Gallus gallus DUT (Deoxyuridine 5'-triphosphate nucleotidohydrolase)

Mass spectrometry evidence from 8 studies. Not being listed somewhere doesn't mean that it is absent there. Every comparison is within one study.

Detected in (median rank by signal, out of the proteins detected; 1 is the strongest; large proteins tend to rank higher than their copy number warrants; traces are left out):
midbrain: rank 410 of 5800 (1 study)
DT40 cells: rank 900 of 5100 (2 studies, 410 to 1400)
chondrogenic micromass culture: rank 1100 of 5900 (1 study)
bursa of Fabricius (Gallus gallus with Reticuloendotheliosis virus): rank 1200 of 5600 (1 study)
embryonic fibroblasts: rank 1600 of 2300 (1 study)
brain: rank 3000 of 6300 (1 study)

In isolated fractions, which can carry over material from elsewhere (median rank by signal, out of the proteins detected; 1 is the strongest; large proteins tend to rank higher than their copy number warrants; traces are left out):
DT40 cells, chromatin: rank 170 of 4200 (1 study)

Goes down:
chondrogenic micromass cultures from chicken embryonic limb bud chondroprogenitor cells; day 15 vs day 1 of chondrogenic culture: 17x (n=3)
chondrogenic micromass cultures from chicken embryonic limb bud chondroprogenitor cells; day 6 vs day 1 of chondrogenic culture: 11x (n=3)

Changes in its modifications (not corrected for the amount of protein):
S11 phosphorylation (Q5ZKJ3): chicken embryos (blastoderm); 4 h incubation at 37.8 °C vs diapause: 1.5x higher (n=3)